## C4B63_4g320, Uncharacterized protein, Trypanosoma cruzi

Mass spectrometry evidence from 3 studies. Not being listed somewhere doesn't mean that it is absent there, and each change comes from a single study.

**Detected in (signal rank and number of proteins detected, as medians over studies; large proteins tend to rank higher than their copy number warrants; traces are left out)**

* cultured cells (Trypanosoma cruzi with Rattus norvegicus) [#91 of 3100 (1 study)]
* cultured cells [#390 of 3200 (1 study)]
* trypomastigotes [#730 of 2300 (1 study)]

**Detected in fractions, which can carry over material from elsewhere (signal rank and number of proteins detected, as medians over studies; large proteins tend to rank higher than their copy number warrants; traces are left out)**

* cultured cells, soluble fraction [#350 of 2000 (1 study)]

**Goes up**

* amastigotes vs epimastigotes [Trypanosoma cruzi Sylvio X10 amastigotes purified from infected H9-C2 cardiomyocyte cultures vs Trypanosoma cruzi Sylvio X10 epimastigotes from axenic culture]: 2.5-fold (n=4)
* cell-derived trypomastigotes vs epimastigotes [Trypanosoma cruzi Sylvio X10 cell culture-derived trypomastigotes from infected H9-C2 cardiomyocyte cultures vs Trypanosoma cruzi Sylvio X10 epimastigotes from axenic culture]: 2.7-fold (n=4)